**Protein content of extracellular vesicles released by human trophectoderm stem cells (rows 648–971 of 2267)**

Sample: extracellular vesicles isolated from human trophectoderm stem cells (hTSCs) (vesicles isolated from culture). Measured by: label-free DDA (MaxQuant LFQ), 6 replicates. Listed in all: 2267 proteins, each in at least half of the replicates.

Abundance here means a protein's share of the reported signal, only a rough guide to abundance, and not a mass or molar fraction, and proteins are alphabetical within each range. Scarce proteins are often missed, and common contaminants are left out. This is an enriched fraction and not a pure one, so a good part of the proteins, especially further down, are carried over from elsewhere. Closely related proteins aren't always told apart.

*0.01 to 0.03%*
* ABCE1 – ATP-binding cassette sub-family E member 1 — usual location: cytoplasm and mitochondrion
* ABI1 – Abl interactor 1 — usual location: cytoplasm and nucleus
* ABR – Active breakpoint cluster region-related protein — usual location: cell projection and dendritic spine
* ACTR1B – Beta-centractin — usual location: cytoplasm and cytoskeleton
* ADD1 – Alpha-adducin — usual location: cytoplasm and cytoskeleton
* ADD3 – Gamma-adducin — usual location: cytoplasm and cytoskeleton
* ADH5 – Alcohol dehydrogenase class-3 — usual location: cytoplasm
* AGRN – Agrin
* AHCYL1 – S-adenosylhomocysteine hydrolase-like protein 1 — usual location: endoplasmic reticulum and cytoplasm
* AHSA1 – Activator of 90 kDa heat shock protein ATPase homolog 1 — usual location: cytoplasm and cytosol
* AKR1A1 – Aldo-keto reductase family 1 member A1 — usual location: cytoplasm and cytosol
* ANGPTL4 – Angiopoietin-related protein 4 — usual location: secreted and extracellular space
* ANKFY1 – Rabankyrin-5 — usual location: cytoplasm and endosome membrane
* ANTXR2 – Anthrax toxin receptor 2 — usual location: cell membrane and endoplasmic reticulum
* ANXA7 – Annexin A7
* AP1M1 – AP-1 complex subunit mu-1 — usual location: Golgi and cytoplasmic vesicle
* AP2S1 – AP-2 complex subunit sigma — usual location: cell membrane and membrane
* APEH – Acylamino-acid-releasing enzyme — usual location: cytoplasm
* ARHGAP1 – Rho GTPase-activating protein 1 — usual location: cytoplasm
* ARHGAP18 – Rho GTPase-activating protein 18 — usual location: cytoplasm
* ARL3 – ADP-ribosylation factor-like protein 3 — usual location: Golgi and cytoplasm
* ARPC3 – Actin-related protein 2/3 complex subunit 3 — usual location: cytoplasm and cytoskeleton
* AXL – Tyrosine-protein kinase receptor UFO — usual location: cell membrane
* BAX – Apoptosis regulator BAX — usual location: mitochondrion and cytoplasm
* BCAM – Basal cell adhesion molecule — usual location: cell membrane
* BCAR1 – Breast cancer anti-estrogen resistance protein 1 — usual location: cell junction and focal adhesion
* BLVRA – Biliverdin reductase A — usual location: cytoplasm and cytosol
* BMPR2 – Bone morphogenetic protein receptor type-2 — usual location: cell membrane
* BTF3 – Transcription factor BTF3 — usual location: cytoplasm and nucleus
* CACYBP – Calcyclin-binding protein — usual location: nucleus and cytoplasm
* CAPN5 – Calpain-5
* CAPRIN1 – Caprin-1 — usual location: cytoplasm and cytoplasmic ribonucleoprotein granule
* CARHSP1 – Calcium-regulated heat-stable protein 1 — usual location: cytoplasm and p-body
* CARS1 – Cysteine--tRNA ligase, cytoplasmic — usual location: cytoplasm
* CAV1 – Caveolin-1 — usual location: Golgi and cell membrane
* CDC42BPA – Serine/threonine-protein kinase MRCK alpha — usual location: cytoplasm and cell projection
* CDC42BPB – Serine/threonine-protein kinase MRCK beta — usual location: cytoplasm and cell membrane
* CEMIP – Cell migration-inducing and hyaluronan-binding protein — usual location: nucleus and cytoplasm
* CHMP6 – Charged multivesicular body protein 6 — usual location: endomembrane system and endosome membrane
* CKB – Creatine kinase B-type — usual location: cytoplasm and cytosol
* CLMP – CXADR-like membrane protein — usual location: cell junction and tight junction
* CNN2 – Calponin-2
* COL1A1 – Collagen alpha-1(I) chain — usual location: secreted and extracellular space
* COPS4 – COP9 signalosome complex subunit 4 — usual location: cytoplasm and nucleus
* CORO1B – Coronin-1B — usual location: cytoplasm and cytoskeleton
* CS – Citrate synthase, mitochondrial — usual location: mitochondrion
* CSDE1 – Cold shock domain-containing protein E1 — usual location: cytoplasm and stress granule
* CSNK1G3 – Casein kinase I isoform gamma-3 — usual location: cytoplasm
* CSNK2A1/CSNK2A3 – Casein kinase II subunit alpha — usual location: nucleus
* CTPS1 – CTP synthase 1 — usual location: cytoplasm and cytosol
* CTSB – Cathepsin B — usual location: lysosome and melanosome
* CUTA – Protein CutA
* CYB5A – Cytochrome b5 — usual location: endoplasmic reticulum and microsome membrane
* CYB5B – Cytochrome b5 type B — usual location: mitochondrion
* CYRIB – CYFIP-related Rac1 interactor B — usual location: membrane and mitochondrion
* DDR2 – Discoidin domain-containing receptor 2 — usual location: cell membrane
* DDX1 – ATP-dependent RNA helicase DDX1 — usual location: nucleus and cytoplasm
* DNAJA1 – DnaJ homolog subfamily A member 1 — usual location: membrane and cytoplasm
* DNASE1L1 – Deoxyribonuclease-1-like 1 — usual location: endoplasmic reticulum
* DNM2 – Dynamin-2 — usual location: cytoplasm and cytoskeleton
* DPP3 – Dipeptidyl peptidase 3 — usual location: cytoplasm and cytosol
* DTYMK – Thymidylate kinase
* DYNC1LI1 – Cytoplasmic dynein 1 light intermediate chain 1 — usual location: cytoplasm and chromosome
* EFHD2 – EF-hand domain-containing protein D2 — usual location: membrane raft
* EFR3A – Protein EFR3 homolog A — usual location: cell membrane and cytoplasm
* EIF1/EIF1B – Eukaryotic translation initiation factor 1 — usual location: cytoplasm
* EIF2S1 – Eukaryotic translation initiation factor 2 subunit 1 — usual location: cytoplasm and stress granule
* EIF3C/EIF3CL – Eukaryotic translation initiation factor 3 subunit C — usual location: cytoplasm
* EIF3D – Eukaryotic translation initiation factor 3 subunit D — usual location: cytoplasm
* EIF3E – Eukaryotic translation initiation factor 3 subunit E — usual location: cytoplasm and nucleus
* EIF3F – Eukaryotic translation initiation factor 3 subunit F — usual location: cytoplasm
* EIF3H – Eukaryotic translation initiation factor 3 subunit H — usual location: cytoplasm
* EIF3I – Eukaryotic translation initiation factor 3 subunit I — usual location: cytoplasm
* EIF4G2 – Eukaryotic translation initiation factor 4 gamma 2
* EIF5B – Eukaryotic translation initiation factor 5B — usual location: cytoplasm
* ENO2 – Gamma-enolase — usual location: cytoplasm and cell membrane
* ENPP1 – Ectonucleotide pyrophosphatase/phosphodiesterase family member 1 — usual location: cell membrane and basolateral cell membrane
* EPHB4 – Ephrin type-B receptor 4 — usual location: cell membrane
* ERAP1 – Endoplasmic reticulum aminopeptidase 1 — usual location: endoplasmic reticulum
* ERBB2 – Receptor tyrosine-protein kinase erbB-2 — usual location: cell membrane and cell projection
* ERP29 – Endoplasmic reticulum resident protein 29 — usual location: endoplasmic reticulum and melanosome
* ETF1 – Eukaryotic peptide chain release factor subunit 1 — usual location: cytoplasm
* EXOC1 – Exocyst complex component 1 — usual location: midbody and midbody ring
* EXOC7 – Exocyst complex component 7 — usual location: cytoplasm and cytosol
* FAH – Fumarylacetoacetase
* FAM114A1 – Protein NOXP20 — usual location: cytoplasm
* FAM234A – Protein FAM234A — usual location: membrane
* FBLN1 – Fibulin-1 — usual location: secreted and extracellular space
* FH – Fumarate hydratase, mitochondrial — usual location: mitochondrion and cytoplasm
* FMNL2 – Formin-like protein 2 — usual location: cytoplasm
* FTL – Ferritin light chain — usual location: cytoplasmic vesicle and autophagosome
* GBE1 – 1,4-alpha-glucan-branching enzyme
* GGT1/GGT3P/GGT2P – Glutathione hydrolase 1 proenzyme — usual location: cell membrane
* GLIPR2 – Golgi-associated plant pathogenesis-related protein 1 — usual location: Golgi
* GLO1 – Lactoylglutathione lyase
* GNAQ – Guanine nucleotide-binding protein G(q) subunit alpha — usual location: cell membrane and Golgi
* GNB4 – Guanine nucleotide-binding protein subunit beta-4
* GNG12 – Guanine nucleotide-binding protein G(I)/G(S)/G(O) subunit gamma-12 — usual location: cell membrane
* GOLGA7 – Golgin subfamily A member 7 — usual location: Golgi
* GOT2 – Aspartate aminotransferase, mitochondrial — usual location: mitochondrion and cell membrane
* GSPT1 – Eukaryotic peptide chain release factor GTP-binding subunit ERF3A
* HARS1 – Histidine--tRNA ligase, cytoplasmic — usual location: cytoplasm
* HINT1 – Adenosine 5'-monophosphoramidase HINT1 — usual location: cytoplasm and nucleus
* HK1 – Hexokinase-1 — usual location: mitochondrion and cytoplasm
* HMGCS1 – Hydroxymethylglutaryl-CoA synthase, cytoplasmic — usual location: cytoplasm
* HPRT1 – Hypoxanthine-guanine phosphoribosyltransferase — usual location: cytoplasm
* HSP90AB2P – Putative heat shock protein HSP 90-beta 2 — usual location: cytoplasm
* IGF2BP1 – Insulin-like growth factor 2 mRNA-binding protein 1 — usual location: nucleus and cytoplasm
* IGF2BP2 – Insulin-like growth factor 2 mRNA-binding protein 2 — usual location: nucleus and cytoplasm
* INPP5A – Inositol polyphosphate-5-phosphatase A — usual location: cell membrane and cell projection
* ITCH – E3 ubiquitin-protein ligase Itchy homolog — usual location: cell membrane and cytoplasm
* KIF23 – Kinesin-like protein KIF23 — usual location: nucleus and cytoplasm
* KIRREL1 – Kin of IRRE-like protein 1 — usual location: cell membrane
* KLC1 – Kinesin light chain 1 — usual location: cell projection and growth cone
* KPNA2 – Importin subunit alpha-1 — usual location: cytoplasm and nucleus
* KRIT1 – Krev interaction trapped protein 1 — usual location: cytoplasm and cytoskeleton
* KRT19 – Keratin, type I cytoskeletal 19
* LAMA5 – Laminin subunit alpha-5 — usual location: secreted and extracellular space
* LAMB1 – Laminin subunit beta-1 — usual location: secreted and extracellular space
* LAMP2 – Lysosome-associated membrane glycoprotein 2 — usual location: lysosome and endosome membrane
* LAMTOR1 – Ragulator complex protein LAMTOR1 — usual location: lysosome and late endosome membrane
* LARS1 – Leucine--tRNA ligase, cytoplasmic — usual location: cytoplasm
* LGALS3 – Galectin-3 — usual location: cytoplasm and nucleus
* LMAN2 – Vesicular integral-membrane protein VIP36 — usual location: endoplasmic reticulum and Golgi
* LOXL2 – Lysyl oxidase homolog 2 — usual location: secreted and extracellular space
* LPP – Lipoma-preferred partner — usual location: nucleus and cytoplasm
* LRPPRC – Leucine-rich PPR motif-containing protein, mitochondrial — usual location: mitochondrion and nucleus
* LXN – Latexin — usual location: cytoplasm
* MAP1A – Microtubule-associated protein 1A — usual location: cytoplasm and cytoskeleton
* MAP4 – Microtubule-associated protein 4 — usual location: cytoplasm and cytoskeleton
* MAPRE1 – Microtubule-associated protein RP/EB family member 1 — usual location: cytoplasm and cytoskeleton
* MARS1 – Methionine--tRNA ligase, cytoplasmic — usual location: cytoplasm and cytosol
* MAT2A – S-adenosylmethionine synthase isoform type-2
* MPI – Mannose-6-phosphate isomerase — usual location: cytoplasm
* MTAP – S-methyl-5'-thioadenosine phosphorylase — usual location: cytoplasm and nucleus
* MTPN – Myotrophin — usual location: cytoplasm and nucleus
* MX1 – Interferon-induced GTP-binding protein Mx1 — usual location: cytoplasm and endoplasmic reticulum
* MYDGF – Myeloid-derived growth factor — usual location: secreted and endoplasmic reticulum
* MYH10 – Myosin-10 — usual location: cell projection and lamellipodium
* MYL3 – Myosin light chain 3
* MYLK – Myosin light chain kinase, smooth muscle — usual location: cytoplasm and cell projection
* MYO1E – Unconventional myosin-Ie — usual location: cytoplasm and cytoskeleton
* MYO6 – Unconventional myosin-VI — usual location: Golgi and nucleus
* NAGK – N-acetyl-D-glucosamine kinase
* NEO1 – Neogenin — usual location: cell membrane
* NF2 – Merlin — usual location: cell projection and filopodium membrane
* NID2 – Nidogen-2 — usual location: secreted and extracellular space
* NPM1 – Nucleophosmin — usual location: nucleus and nucleolus
* NSF – Vesicle-fusing ATPase — usual location: cytoplasm
* NUDT5 – ADP-sugar pyrophosphatase — usual location: nucleus
* NUTF2 – Nuclear transport factor 2 — usual location: cytoplasm and cytosol
* OLA1 – Obg-like ATPase 1 — usual location: cytoplasm and nucleus
* OSTF1 – Osteoclast-stimulating factor 1 — usual location: cytoplasm
* OTUB1 – Ubiquitin thioesterase OTUB1 — usual location: cytoplasm
* OXSR1 – Serine/threonine-protein kinase OSR1 — usual location: cytoplasm
* P4HA2 – Prolyl 4-hydroxylase subunit alpha-2 — usual location: endoplasmic reticulum
* PABPC4 – Polyadenylate-binding protein 4 — usual location: cytoplasm
* PACS1 – Phosphofurin acidic cluster sorting protein 1 — usual location: Golgi
* PACSIN2 – Protein kinase C and casein kinase substrate in neurons protein 2 — usual location: cytoplasm and cytoskeleton
* PACSIN3 – Protein kinase C and casein kinase substrate in neurons protein 3 — usual location: cytoplasm and cell membrane
* PAFAH1B2 – Platelet-activating factor acetylhydrolase IB subunit alpha2 — usual location: cytoplasm
* PALM2AKAP2 – PALM2-AKAP2 fusion protein — usual location: apical cell membrane
* PALS2 – Protein PALS2 — usual location: membrane
* PAPPA – Pappalysin-1 — usual location: secreted
* PARVA – Alpha-parvin — usual location: cell junction and focal adhesion
* PCDH7 – Protocadherin-7 — usual location: cell membrane
* PCMT1 – Protein-L-isoaspartate(D-aspartate) O-methyltransferase — usual location: cytoplasm and cytosol
* PCYOX1 – Prenylcysteine oxidase 1 — usual location: lysosome
* PFKM – ATP-dependent 6-phosphofructokinase, muscle type — usual location: cytoplasm
* PGLS – 6-phosphogluconolactonase — usual location: cytoplasm
* PHLDA2 – Pleckstrin homology-like domain family A member 2 — usual location: cytoplasm and membrane
* PICALM – Phosphatidylinositol-binding clathrin assembly protein — usual location: cell membrane and membrane
* PIP5K1A – Phosphatidylinositol 4-phosphate 5-kinase type-1 alpha — usual location: cell membrane and cytoplasm
* PKN2 – Serine/threonine-protein kinase N2 — usual location: cytoplasm and nucleus
* PLCD1 – 1-phosphatidylinositol 4,5-bisphosphate phosphodiesterase delta-1
* PLCD3 – 1-phosphatidylinositol 4,5-bisphosphate phosphodiesterase delta-3 — usual location: membrane and cytoplasm
* PLEKHO2 – Pleckstrin homology domain-containing family O member 2
* PNP – Purine nucleoside phosphorylase — usual location: cytoplasm
* PPP1R7 – Protein phosphatase 1 regulatory subunit 7 — usual location: nucleus
* PPP2CB – Serine/threonine-protein phosphatase 2A catalytic subunit beta isoform — usual location: cytoplasm and nucleus
* PPP2R2A – Serine/threonine-protein phosphatase 2A 55 kDa regulatory subunit B alpha isoform
* PPP3CA – Protein phosphatase 3 catalytic subunit alpha — usual location: cytoplasm and cell membrane
* PRDX3 – Thioredoxin-dependent peroxide reductase, mitochondrial — usual location: mitochondrion and cytoplasm
* PREP – Prolyl endopeptidase — usual location: cytoplasm
* PRKAR1A – cAMP-dependent protein kinase type I-alpha regulatory subunit — usual location: cell membrane
* PRSS23 – Serine protease 23 — usual location: secreted
* PSAT1 – Phosphoserine aminotransferase
* PSEN1 – Presenilin-1 — usual location: endoplasmic reticulum and Golgi
* PSMB3 – Proteasome subunit beta type-3 — usual location: cytoplasm and nucleus
* PSMB4 – Proteasome subunit beta type-4 — usual location: cytoplasm and nucleus
* PSMC1 – 26S proteasome regulatory subunit 4 — usual location: cytoplasm and nucleus
* PSMD11 – 26S proteasome non-ATPase regulatory subunit 11 — usual location: nucleus and cytoplasm
* PSMD12 – 26S proteasome non-ATPase regulatory subunit 12
* PSMD13 – 26S proteasome non-ATPase regulatory subunit 13
* PSMD14 – 26S proteasome non-ATPase regulatory subunit 14
* PSMD5 – 26S proteasome non-ATPase regulatory subunit 5
* PSMD6 – 26S proteasome non-ATPase regulatory subunit 6
* PSME2 – Proteasome activator complex subunit 2
* PTK2 – Focal adhesion kinase 1 — usual location: cell junction and focal adhesion
* PTPN11 – Tyrosine-protein phosphatase non-receptor type 11 — usual location: cytoplasm and nucleus
* PTPRA – Receptor-type tyrosine-protein phosphatase alpha — usual location: cell membrane and cell junction
* PTPRF – Receptor-type tyrosine-protein phosphatase F — usual location: membrane
* PTPRJ – Receptor-type tyrosine-protein phosphatase eta — usual location: cell membrane and cell projection
* PXN – Paxillin — usual location: cytoplasm and cytoskeleton
* QARS1 – Glutamine--tRNA ligase — usual location: cytoplasm and cytosol
* QSOX1 – Sulfhydryl oxidase 1 — usual location: Golgi and secreted
* RAB18 – Ras-related protein Rab-18 — usual location: endoplasmic reticulum and Golgi
* RAB32 – Ras-related protein Rab-32 — usual location: mitochondrion and cytoplasmic vesicle
* RAB3B – Ras-related protein Rab-3B — usual location: cell membrane and Golgi
* RAB5A – Ras-related protein Rab-5A — usual location: cell membrane and early endosome membrane
* RAB5B – Ras-related protein Rab-5B — usual location: cell membrane and early endosome membrane
* RAB8B – Ras-related protein Rab-8B — usual location: cell membrane and cytoplasmic vesicle
* RACGAP1 – Rac GTPase-activating protein 1 — usual location: nucleus and cytoplasm
* RAD23B – UV excision repair protein RAD23 homolog B — usual location: nucleus and cytoplasm
* RANGAP1 – Ran GTPase-activating protein 1 — usual location: cytoplasm and nucleus
* RAP1A – Ras-related protein Rap-1A — usual location: cell membrane and cytoplasm
* RAP1GDS1 – Rap1 GTPase-GDP dissociation stimulator 1 — usual location: cytoplasm and cytosol
* RECK – Reversion-inducing cysteine-rich protein with Kazal motifs — usual location: cell membrane
* REXO2 – Oligoribonuclease, mitochondrial — usual location: mitochondrion and cytoplasm
* RHBDF1 – Inactive rhomboid protein 1 — usual location: endoplasmic reticulum and Golgi
* RHEB – GTP-binding protein Rheb — usual location: endomembrane system and lysosome
* RHOBTB3 – Rho-related BTB domain-containing protein 3 — usual location: Golgi
* RIPOR1 – Rho family-interacting cell polarization regulator 1 — usual location: cytoplasm and Golgi
* RNPEP – Aminopeptidase B — usual location: secreted
* ROCK1 – Rho-associated protein kinase 1 — usual location: cytoplasm and cytoskeleton
* RPL13A/RPL13AP3 – Large ribosomal subunit protein uL13 — usual location: cytoplasm
* RPL14 – Large ribosomal subunit protein eL14 — usual location: cytoplasm
* RPL18A – Large ribosomal subunit protein eL20 — usual location: cytoplasm
* RPL19 – Large ribosomal subunit protein eL19 — usual location: cytoplasm
* RPL22 – Large ribosomal subunit protein eL22 — usual location: cytoplasm
* RPL23 – Large ribosomal subunit protein uL14 — usual location: cytoplasm
* RPL23A – Large ribosomal subunit protein uL23 — usual location: cytoplasm and nucleus
* RPL26/RPL26L1 – Large ribosomal subunit protein uL24 — usual location: cytoplasm
* RPL38 – Large ribosomal subunit protein eL38 — usual location: cytoplasm
* RPS19 – Small ribosomal subunit protein eS19 — usual location: cytoplasm and nucleus
* RPS21 – Small ribosomal subunit protein eS21 — usual location: cytoplasm and cytosol
* RPS27L – Ribosomal protein eS27-like
* RPS5 – Small ribosomal subunit protein uS7 — usual location: cytoplasm and nucleus
* RRAS2 – Ras-related protein R-Ras2 — usual location: cell membrane and Golgi
* RSU1 – Ras suppressor protein 1
* SCARB2 – Lysosome membrane protein 2 — usual location: lysosome
* SEC13 – Protein SEC13 homolog — usual location: cytoplasmic vesicle and copii-coated vesicle membrane
* SEC31A – Protein transport protein Sec31A — usual location: cytoplasm and cytoplasmic vesicle
* SHMT2 – Serine hydroxymethyltransferase, mitochondrial — usual location: mitochondrion and cytoplasm
* SKP1 – S-phase kinase-associated protein 1
* SLC12A2 – Solute carrier family 12 member 2 — usual location: basolateral cell membrane
* SLC12A7 – Solute carrier family 12 member 7 — usual location: cell membrane
* SLC25A24 – Mitochondrial adenyl nucleotide antiporter SLC25A24 — usual location: mitochondrion
* SLC25A3 – Solute carrier family 25 member 3 — usual location: mitochondrion
* SLC30A1 – Proton-coupled zinc antiporter SLC30A1 — usual location: cell membrane and basolateral cell membrane
* SLC39A10 – Zinc transporter ZIP10 — usual location: cell membrane and apical cell membrane
* SLC39A6 – Zinc transporter ZIP6 — usual location: cell membrane and cell projection
* SLC44A1 – Choline transporter-like protein 1 — usual location: cell membrane and mitochondrion
* SLC7A11 – Cystine/glutamate transporter — usual location: cell membrane and cell projection
* SMAD3 – Mothers against decapentaplegic homolog 3 — usual location: cytoplasm and nucleus
* SMURF2 – E3 ubiquitin-protein ligase SMURF2 — usual location: nucleus and cytoplasm
* SNX1 – Sorting nexin-1 — usual location: endosome membrane and Golgi
* SNX9 – Sorting nexin-9 — usual location: cytoplasmic vesicle membrane and cell membrane
* SRM – Spermidine synthase
* ST13/ST13P4/ST13P5 – Hsc70-interacting protein — usual location: cytoplasm
* STAT3 – Signal transducer and activator of transcription 3 — usual location: cytoplasm and nucleus
* STK26 – Serine/threonine-protein kinase 26 — usual location: cytoplasm and Golgi
* STMN1 – Stathmin — usual location: cytoplasm and cytoskeleton
* STX2 – Syntaxin-2 — usual location: membrane
* TAOK3 – Serine/threonine-protein kinase TAO3 — usual location: cytoplasm and cell membrane
* TAX1BP3 – Tax1-binding protein 3 — usual location: cytoplasm and nucleus
* TBCA – Tubulin-specific chaperone A — usual location: cytoplasm and cytoskeleton
* TFG – Protein TFG — usual location: endoplasmic reticulum
* TGFB1I1 – Transforming growth factor beta-1-induced transcript 1 protein — usual location: cell junction and focal adhesion
* TGFBR2 – TGF-beta receptor type-2 — usual location: cell membrane and membrane raft
* TMED10 – Transmembrane emp24 domain-containing protein 10 — usual location: endoplasmic reticulum and Golgi
* TMEM200A – Transmembrane protein 200A — usual location: membrane
* TMEM43 – Transmembrane protein 43 — usual location: endoplasmic reticulum and nucleus
* TMEM51 – Transmembrane protein 51 — usual location: membrane
* TMSB4X – Thymosin beta-4 — usual location: cytoplasm and cytoskeleton
* TMX3 – Protein disulfide-isomerase TMX3 — usual location: endoplasmic reticulum
* TNPO1 – Transportin-1 — usual location: cytoplasm and nucleus
* TOLLIP – Toll-interacting protein — usual location: cytoplasm and endosome
* TOM1 – Target of Myb1 membrane trafficking protein — usual location: cytoplasm and endosome membrane
* TPD52L2 – Tumor protein D54
* TPP2 – Tripeptidyl-peptidase 2 — usual location: cytoplasm and nucleus
* TRIO – Triple functional domain protein — usual location: cytoplasm and cell projection
* TRIOBP – TRIO and F-actin-binding protein — usual location: nucleus and cytoplasm
* TSG101 – Tumor susceptibility gene 101 protein — usual location: cytoplasm and early endosome membrane
* TUBA1A/TUBA3D/TUBA3C/… – Tubulin alpha-1A chain — usual location: cytoplasm and cytoskeleton
* TUBB1 – Tubulin beta-1 chain — usual location: cytoplasm and cytoskeleton
* TUBB2A – Tubulin beta-2A chain — usual location: cytoplasm and cytoskeleton
* TWF1 – Twinfilin-1 — usual location: cytoplasm and cytoskeleton
* TXNDC17 – Thioredoxin domain-containing protein 17 — usual location: cytoplasm
* TXNDC5 – Thioredoxin domain-containing protein 5 — usual location: endoplasmic reticulum
* TXNL1 – Thioredoxin-like protein 1 — usual location: cytoplasm and nucleus
* UACA – Uveal autoantigen with coiled-coil domains and ankyrin repeats — usual location: nucleus and cytoplasm
* UBA6 – Ubiquitin-like modifier-activating enzyme 6
* UBE2N/UBE2NL – Ubiquitin-conjugating enzyme E2 N — usual location: nucleus and cytoplasm
* UBE2V1 – Ubiquitin-conjugating enzyme E2 variant 1 — usual location: nucleus
* UPF1 – Regulator of nonsense transcripts 1 — usual location: cytoplasm and p-body
* UQCRC2 – Cytochrome b-c1 complex subunit 2, mitochondrial — usual location: mitochondrion
* USP14 – Ubiquitin carboxyl-terminal hydrolase 14 — usual location: cytoplasm and cell membrane
* VANGL1 – Vang-like protein 1 — usual location: cell membrane
* VARS1 – Valine--tRNA ligase
* VASP – Vasodilator-stimulated phosphoprotein — usual location: cytoplasm and cytoskeleton
* VDAC3 – Non-selective voltage-gated ion channel VDAC3 — usual location: mitochondrion and membrane
* VPS26A – Vacuolar protein sorting-associated protein 26A — usual location: cytoplasm and endosome membrane
* VPS28 – Vacuolar protein sorting-associated protein 28 homolog — usual location: cell membrane and late endosome membrane
* WLS – Protein wntless homolog — usual location: Golgi and cytoplasmic vesicle membrane
* XPNPEP1 – Xaa-Pro aminopeptidase 1 — usual location: cytoplasm and cytosol
* XPO1 – Exportin-1 — usual location: cytoplasm and nucleus
* YARS1 – Tyrosine--tRNA ligase, cytoplasmic — usual location: cytoplasm and nucleus

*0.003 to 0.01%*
* ALDH9A1 – 4-trimethylaminobutyraldehyde dehydrogenase — usual location: cytoplasm and cytosol
* AP3B1 – AP-3 complex subunit beta-1 — usual location: cytoplasmic vesicle and clathrin-coated vesicle membrane
* BAG2 – BAG family molecular chaperone regulator 2
* COPS2 – COP9 signalosome complex subunit 2 — usual location: cytoplasm and nucleus
* CPNE1 – Copine-1 — usual location: nucleus and cytoplasm
* CYGB – Cytoglobin — usual location: cytoplasm and nucleus
* EIF3M – Eukaryotic translation initiation factor 3 subunit M — usual location: cytoplasm
* EPN1 – Epsin-1 — usual location: cytoplasm and cell membrane
* FAS – Tumor necrosis factor receptor superfamily member 6 — usual location: cell membrane and membrane raft
* GFPT2 – Glutamine--fructose-6-phosphate aminotransferase [isomerizing] 2
* NOTCH1 – Neurogenic locus notch homolog protein 1 — usual location: cell membrane and late endosome membrane
* PTBP1 – Polypyrimidine tract-binding protein 1 — usual location: nucleus
* RAB22A – Ras-related protein Rab-22A — usual location: endosome membrane and cell membrane
* SCARB1 – Scavenger receptor class B member 1 — usual location: cell membrane and membrane
* SH3GL1 – Endophilin-A2 — usual location: cytoplasm and early endosome membrane
* TNIK – TRAF2 and NCK-interacting protein kinase — usual location: nucleus and cytoplasm